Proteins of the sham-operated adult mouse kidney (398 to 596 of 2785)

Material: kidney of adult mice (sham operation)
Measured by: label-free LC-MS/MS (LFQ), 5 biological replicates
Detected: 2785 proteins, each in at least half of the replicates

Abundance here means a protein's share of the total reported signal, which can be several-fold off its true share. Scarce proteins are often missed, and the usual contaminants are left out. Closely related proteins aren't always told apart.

398. Got1 (Aspartate aminotransferase, cytoplasmic) | 0.048%
399. Acot1 (Acyl-coenzyme A thioesterase 1) | 0.048%
400. Rps9 (Small ribosomal subunit protein uS4) | 0.048%
401. Txn (Thioredoxin) | 0.047%
402. Lrpprc (Leucine-rich PPR motif-containing protein, mitochondrial) | 0.047%
403. Aadat (Kynurenine/alpha-aminoadipate aminotransferase, mitochondrial) | 0.047%
404. Oplah (5-oxoprolinase) | 0.047%
405. Acox2 (Peroxisomal acyl-coenzyme A oxidase 2) | 0.047%
406. Eci2 (Enoyl-CoA delta isomerase 2) | 0.046%
407. Lama5 (Laminin subunit alpha-5) | 0.046%
408. Rps5 (Small ribosomal subunit protein uS7) | 0.046%
409. Arf1/Arf3 (ADP-ribosylation factor 1) | 0.046%
410. Cct8 (T-complex protein 1 subunit theta) | 0.046%
411. Acat2 (Acetyl-CoA acetyltransferase, cytosolic) | 0.045%
412. Rpl23a (Large ribosomal subunit protein uL23) | 0.045%
413. Myl6 (Myosin light polypeptide 6) | 0.045%
414. Lrpap1 (Alpha-2-macroglobulin receptor-associated protein) | 0.045%
415. Pgm1 (Phosphoglucomutase-1) | 0.045%
416. Ndufa13 (NADH dehydrogenase [ubiquinone] 1 alpha subcomplex subunit 13) | 0.045%
417. Pnp (Purine nucleoside phosphorylase) | 0.045%
418. Ap2a2 (AP-2 complex subunit alpha-2) | 0.045%
419. Miox (Inositol oxygenase) | 0.045%
420. Rpl28 (Large ribosomal subunit protein eL28) | 0.045%
421. Rpl5 (Large ribosomal subunit protein uL18) | 0.044%
422. Nid1 (Nidogen-1) | 0.044%
423. Acsm1 (Acyl-coenzyme A synthetase ACSM1, mitochondrial) | 0.044%
424. Ppib (Peptidyl-prolyl cis-trans isomerase B) | 0.044%
425. Sdhc (Succinate dehydrogenase cytochrome b560 subunit, mitochondrial) | 0.044%
426. Letm1 (Mitochondrial proton/calcium exchanger protein) | 0.044%
427. Dab2 (Disabled homolog 2) | 0.044%
428. Rpl19 (Large ribosomal subunit protein eL19) | 0.044%
429. Hykk (Hydroxylysine kinase) | 0.043%
430. Pcbd1 (Pterin-4-alpha-carbinolamine dehydratase) | 0.043%
431. Gpx3 (Glutathione peroxidase 3) | 0.043%
432. Rpl13 (Large ribosomal subunit protein eL13) | 0.043%
433. Vps35 (Vacuolar protein sorting-associated protein 35) | 0.043%
434. Bpnt1 (3'(2'),5'-bisphosphate nucleotidase 1) | 0.043%
435. Apeh (Acylamino-acid-releasing enzyme) | 0.042%
436. Gsn (Gelsolin) | 0.042%
437. Rpl8 (Large ribosomal subunit protein uL2) | 0.042%
438. Lypla1 (Acyl-protein thioesterase 1) | 0.042%
439. Lamc1 (Laminin subunit gamma-1) | 0.042%
440. Atp5me (ATP synthase F(0) complex subunit e, mitochondrial) | 0.042%
441. Atp6v1h (V-type proton ATPase subunit H) | 0.042%
442. Rps13 (Small ribosomal subunit protein uS15) | 0.042%
443. Copa (Coatomer subunit alpha) | 0.041%
444. Psap (Prosaposin) | 0.041%
445. Rpl18a (Large ribosomal subunit protein eL20) | 0.041%
446. Ndufb5 (NADH dehydrogenase [ubiquinone] 1 beta subcomplex subunit 5, mitochondrial) | 0.041%
447. Acsl1 (Long-chain-fatty-acid--CoA ligase 1) | 0.041%
448. Lonp1 (Lon protease homolog, mitochondrial) | 0.041%
449. Hmgcl (Hydroxymethylglutaryl-CoA lyase, mitochondrial) | 0.041%
450. Ndufs5 (NADH dehydrogenase [ubiquinone] iron-sulfur protein 5) | 0.041%
451. Slc3a2 (Amino acid transporter heavy chain SLC3A2) | 0.041%
452. Cubn (Cubilin) | 0.04%
453. Clybl (Citramalyl-CoA lyase, mitochondrial) | 0.04%
454. Aldh3a2 (Aldehyde dehydrogenase family 3 member A2) | 0.04%
455. Rps20 (Small ribosomal subunit protein uS10) | 0.04%
456. Atp5mg (ATP synthase F(0) complex subunit g, mitochondrial) | 0.04%
457. Rpl11 (Large ribosomal subunit protein uL5) | 0.04%
458. Hnrnpm (Heterogeneous nuclear ribonucleoprotein M) | 0.04%
459. Dhtkd1 (2-oxoadipate dehydrogenase complex component E1) | 0.04%
460. Bdh2 (Dehydrogenase/reductase SDR family member 6) | 0.039%
461. Kyat3 (Kynurenine--oxoglutarate transaminase 3) | 0.039%
462. Cox7c (Cytochrome c oxidase subunit 7C, mitochondrial) | 0.039%
463. Acot9/Acot10 (Acyl-coenzyme A thioesterase 9, mitochondrial) | 0.039%
464. Acot13 (Acyl-coenzyme A thioesterase 13) | 0.039%
465. Col4a2 (Collagen alpha-2(IV) chain) | 0.039%
466. Tagln2 (Transgelin-2) | 0.039%
467. Cct4 (T-complex protein 1 subunit delta) | 0.039%
468. Slc22a6 (Solute carrier family 22 member 6) | 0.039%
469. Echdc2 (Enoyl-CoA hydratase domain-containing protein 2, mitochondrial) | 0.038%
470. Mif (Macrophage migration inhibitory factor) | 0.038%
471. Actn1 (Alpha-actinin-1) | 0.038%
472. Acot12 (Acetyl-coenzyme A thioesterase) | 0.038%
473. Hnrnpu (Heterogeneous nuclear ribonucleoprotein U) | 0.038%
474. Hibch (3-hydroxyisobutyryl-CoA hydrolase, mitochondrial) | 0.037%
475. Clic4 (Chloride intracellular channel protein 4) | 0.037%
476. Enpep (Glutamyl aminopeptidase) | 0.037%
477. Dcxr (L-xylulose reductase) | 0.037%
478. Ndufb10 (NADH dehydrogenase [ubiquinone] 1 beta subcomplex subunit 10) | 0.037%
479. Acad8 (Isobutyryl-CoA dehydrogenase, mitochondrial) | 0.037%
480. Nat8f1 (N-acetyltransferase 8F1) | 0.037%
481. Hsd11b1 (11-beta-hydroxysteroid dehydrogenase 1) | 0.037%
482. Crat (Carnitine O-acetyltransferase) | 0.037%
483. Sfpq (Splicing factor, proline- and glutamine-rich) | 0.037%
484. Cth (Cystathionine gamma-lyase) | 0.037%
485. Thnsl2 (Threonine synthase-like 2) | 0.037%
486. Gsr (Glutathione reductase, mitochondrial) | 0.036%
487. Cox7b (Cytochrome c oxidase subunit 7B, mitochondrial) | 0.036%
488. Aldh5a1 (Succinate-semialdehyde dehydrogenase, mitochondrial) | 0.036%
489. Fn1 (Fibronectin) | 0.036%
490. Chchd3 (MICOS complex subunit Mic19) | 0.036%
491. Ndufs8 (NADH dehydrogenase [ubiquinone] iron-sulfur protein 8, mitochondrial) | 0.036%
492. Gpx1 (Glutathione peroxidase 1) | 0.036%
493. Cap1 (Adenylyl cyclase-associated protein 1) | 0.036%
494. Rps8 (Small ribosomal subunit protein eS8) | 0.036%
495. Hsd17b10 (3-hydroxyacyl-CoA dehydrogenase type-2) | 0.036%
496. Rpl37a (Large ribosomal subunit protein eL43) | 0.035%
497. Atp6v1g1 (V-type proton ATPase subunit G 1) | 0.035%
498. Opa1 (Dynamin-like GTPase OPA1, mitochondrial) | 0.035%
499. Hint1 (Adenosine 5'-monophosphoramidase HINT1) | 0.035%
500. Gstt2 (Glutathione S-transferase theta-2) | 0.035%
501. Rps23 (Small ribosomal subunit protein uS12) | 0.035%
502. Tpm4 (Tropomyosin alpha-4 chain) | 0.035%
503. Dglucy (D-glutamate cyclase, mitochondrial) | 0.035%
504. Bsg (Basigin) | 0.035%
505. Acad10 (Acyl-CoA dehydrogenase family member 10) | 0.035%
506. Mtch2 (Mitochondrial carrier homolog 2) | 0.034%
507. Ehd1 (EH domain-containing protein 1) | 0.034%
508. Ywhaq (14-3-3 protein theta) | 0.034%
509. Fahd2a (Oxaloacetate tautomerase Fahd2a, mitochondrial) | 0.034%
510. Rps7 (Small ribosomal subunit protein eS7) | 0.034%
511. Psma1 (Proteasome subunit alpha type-1) | 0.033%
512. Ddx5 (Probable ATP-dependent RNA helicase DDX5) | 0.033%
513. Scrn2 (Secernin-2) | 0.033%
514. Phyh (Phytanoyl-CoA dioxygenase, peroxisomal) | 0.033%
515. Acly (ATP-citrate synthase) | 0.033%
516. Glod4 (Glyoxalase domain-containing protein 4) | 0.033%
517. Myl12a (Myosin, light chain 12A, regulatory, non-sarcomeric) | 0.033%
518. Cct3 (T-complex protein 1 subunit gamma) | 0.033%
519. Gusb (Beta-glucuronidase) | 0.033%
520. Ugt1a7 (UDP-glucuronosyltransferase 1A7) | 0.033%
521. Ndufa7 (NADH dehydrogenase [ubiquinone] 1 alpha subcomplex subunit 7) | 0.032%
522. Fhl1 (Four and a half LIM domains protein 1) | 0.032%
523. Tpm1 (Tropomyosin 1, alpha) | 0.032%
524. Rps16 (Small ribosomal subunit protein uS9) | 0.032%
525. Col6a1 (Collagen alpha-1(VI) chain) | 0.031%
526. Stip1 (Stress-induced-phosphoprotein 1) | 0.031%
527. Agxt2 (Alanine--glyoxylate aminotransferase 2, mitochondrial) | 0.031%
528. Prodh (Proline dehydrogenase 1, mitochondrial) | 0.031%
529. Gpd2 (Glycerol-3-phosphate dehydrogenase, mitochondrial) | 0.031%
530. Cotl1 (Coactosin-like protein) | 0.031%
531. Tcp1 (T-complex protein 1 subunit alpha) | 0.031%
532. Ppp2r1a (Serine/threonine-protein phosphatase 2A 65 kDa regulatory subunit A alpha isoform) | 0.031%
533. Rpl12 (Large ribosomal subunit protein uL11) | 0.031%
534. Rpl23 (Large ribosomal subunit protein uL14) | 0.031%
535. Cct5 (T-complex protein 1 subunit epsilon) | 0.031%
536. Rpl9 (Large ribosomal subunit protein uL6) | 0.031%
537. Fth1 (Ferritin heavy chain) | 0.031%
538. Cbs (Cystathionine beta-synthase) | 0.031%
539. Rpl10a (Large ribosomal subunit protein uL1) | 0.03%
540. Arf5 (ADP-ribosylation factor 5) | 0.03%
541. Nit2 (Omega-amidase NIT2) | 0.03%
542. Ran (GTP-binding nuclear protein Ran) | 0.03%
543. Mpc1 (Mitochondrial pyruvate carrier 1) | 0.03%
544. Cct7 (T-complex protein 1 subunit eta) | 0.03%
545. Hyou1 (Hypoxia up-regulated protein 1) | 0.03%
546. Idh3g (Isocitrate dehydrogenase [NAD] subunit gamma 1, mitochondrial) | 0.03%
547. Rpl35a (Large ribosomal subunit protein eL33) | 0.03%
548. Prdx4 (Peroxiredoxin-4) | 0.03%
549. Nfs1 (Cysteine desulfurase) | 0.029%
550. Samm50 (Sorting and assembly machinery component 50 homolog) | 0.029%
551. Gcdh (Glutaryl-CoA dehydrogenase, mitochondrial) | 0.029%
552. Rpl27 (Large ribosomal subunit protein eL27) | 0.029%
553. Acsm5 (Acyl-coenzyme A synthetase ACSM5, mitochondrial) | 0.029%
554. Ndufa2 (NADH dehydrogenase [ubiquinone] 1 alpha subcomplex subunit 2) | 0.029%
555. Lamb1 (Laminin subunit beta-1) | 0.029%
556. Ywhab (14-3-3 protein beta/alpha) | 0.029%
557. Fahd1 (Oxaloacetate tautomerase FAHD1, mitochondrial) | 0.029%
558. Ndufb9 (NADH dehydrogenase [ubiquinone] 1 beta subcomplex subunit 9) | 0.029%
559. Gstk1 (Glutathione S-transferase kappa 1) | 0.029%
560. Erlin2 (Erlin-2) | 0.029%
561. Arpc2 (Actin-related protein 2/3 complex subunit 2) | 0.029%
562. Gng12 (Guanine nucleotide-binding protein G(I)/G(S)/G(O) subunit gamma-12) | 0.029%
563. Gclc (Glutamate--cysteine ligase catalytic subunit) | 0.028%
564. Eef1d (Elongation factor 1-delta) | 0.028%
565. Rab7a (Ras-related protein Rab-7a) | 0.028%
566. Vdac3 (Non-selective voltage-gated ion channel VDAC3) | 0.028%
567. Serpina1b (Alpha-1-antitrypsin 1-2) | 0.028%
568. Dhrs1 (Dehydrogenase/reductase SDR family member 1) | 0.028%
569. Ppp1ca (Serine/threonine-protein phosphatase PP1-alpha catalytic subunit) | 0.028%
570. Rps12 (Small ribosomal subunit protein eS12) | 0.028%
571. Fabp4 (Fatty acid-binding protein, adipocyte) | 0.028%
572. Gm20441 (glutathione transferase) | 0.028%
573. Ctnna1 (Catenin alpha-1) | 0.028%
574. Rab5c (Ras-related protein Rab-5C) | 0.028%
575. Hspa4 (Heat shock 70 kDa protein 4) | 0.028%
576. Ahcyl2 (Putative adenosylhomocysteinase 3) | 0.027%
577. Pls1 (Plastin-1) | 0.027%
578. Dstn (Destrin) | 0.027%
579. Lmnb1 (Lamin-B1) | 0.027%
580. Lamb2 (Laminin subunit beta-2) | 0.027%
581. Col6a2 (Collagen alpha-2(VI) chain) | 0.027%
582. Rps27a (Ubiquitin-ribosomal protein eS31 fusion protein) | 0.027%
583. Rab14 (Ras-related protein Rab-14) | 0.027%
584. Sqor (Sulfide:quinone oxidoreductase, mitochondrial) | 0.027%
585. Rps14 (Small ribosomal subunit protein uS11) | 0.027%
586. Ddx39b (Spliceosome RNA helicase Ddx39b) | 0.027%
587. Gnai2 (Guanine nucleotide-binding protein G(i) subunit alpha-2) | 0.027%
588. Hint2 (Adenosine 5'-monophosphoramidase HINT2) | 0.027%
589. Ncl (Nucleolin) | 0.027%
590. Atp6v0a4 (V-type proton ATPase 116 kDa subunit a 4) | 0.026%
591. Dhx9 (ATP-dependent RNA helicase A) | 0.026%
592. Xpnpep1 (Xaa-Pro aminopeptidase 1) | 0.026%
593. Hnrnpd (Heterogeneous nuclear ribonucleoprotein D0) | 0.026%
594. Rpl30 (Large ribosomal subunit protein eL30) | 0.026%
595. Rpl31 (Large ribosomal subunit protein eL31) | 0.026%
596. Pabpc1 (Polyadenylate-binding protein 1) | 0.026%